**PI 32:0**

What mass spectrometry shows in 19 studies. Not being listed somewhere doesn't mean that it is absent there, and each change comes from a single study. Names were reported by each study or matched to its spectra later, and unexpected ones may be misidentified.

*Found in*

• blood plasma (Homo sapiens); 4 studies
• kidney (Mus musculus); 2 studies
• testis (Mus musculus); 2 studies
• lung (Mus musculus); 2 studies
• leaf (Arabidopsis thaliana); 1 study
• root (Arabidopsis thaliana); 1 study
• larva (Danio rerio); 1 study
• fruit (Fragaria x ananassa); 1 study
• GSC 8-11 cells (Homo sapiens); 1 study
• liver (Homo sapiens); 1 study
• 22Rv1 cells (Homo sapiens); 1 study
• hepatocytes (Homo sapiens); 1 study
• HOG cells (Homo sapiens); 1 study
• neutrophils (Homo sapiens); 1 study
• leaf (Lactuca sativa); 1 study
• fruit (Malus domestica); 1 study
• adrenal gland (Mus musculus); 1 study
• brain (Mus musculus); 1 study
• eye (Mus musculus); 1 study
• small intestine (Mus musculus); 1 study
• heart (Mus musculus); 1 study
• blood plasma (Mus musculus); 1 study
• colon (Mus musculus); 1 study
• pancreas (Mus musculus); 1 study
• skeletal muscle (Mus musculus); 1 study
• spleen (Mus musculus); 1 study
• stomach (Mus musculus); 1 study
• white adipose tissue (Mus musculus); 1 study
• lung (Mus musculus with Mycobacterium tuberculosis); 1 study
• Neuro2A cells (Mus musculus); 1 study
• leaf (Ocimum basilicum); 1 study
• fruit (Solanum lycopersicum); 1 study

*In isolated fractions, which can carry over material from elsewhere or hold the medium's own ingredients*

• skeletal muscle, mitochondria (Mus musculus); 1 study

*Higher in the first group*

• Alport syndrome vs diabetic kidney disease — blood plasma of adult human donors — 1.5x (n=15)
• 12 weeks after Mycobacterium tuberculosis infection vs uninfected — lung of adult female BALB/c mice — 1.6x (n=5)

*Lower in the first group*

• diabetic kidney disease vs healthy control — blood plasma of adult human donors — 1.7x (n=15)
• severe vs mild COVID-19 — neutrophils isolated from human blood — 1.9x (n=26)